GRWD1 (Glutamate-rich WD repeat-containing protein 1), Sus scrofa

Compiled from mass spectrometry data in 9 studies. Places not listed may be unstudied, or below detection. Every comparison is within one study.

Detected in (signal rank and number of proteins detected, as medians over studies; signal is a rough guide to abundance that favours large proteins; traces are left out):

- pancreatic ductal organoids	no. 2000 of 8300 (1 study)
- granulosa cells	no. 1800 of 4300 (1 study)
- skeletal muscle	no. 1900 of 3000 (1 study)
- left ventricle	no. 2600 of 5000 (1 study)
- longissimus dorsi muscle	no. 2800 of 5100 (1 study)
- left atrium	no. 2900 of 5200 (1 study)
- right atrium	no. 2900 of 5200 (1 study)
- pancreas	no. 3300 of 6500 (2 studies, 2800 to 3800)
- right ventricle	no. 2900 of 5000 (1 study)
- liver	no. 3100 of 5600 (1 study)
- lung	no. 3500 of 6100 (1 study)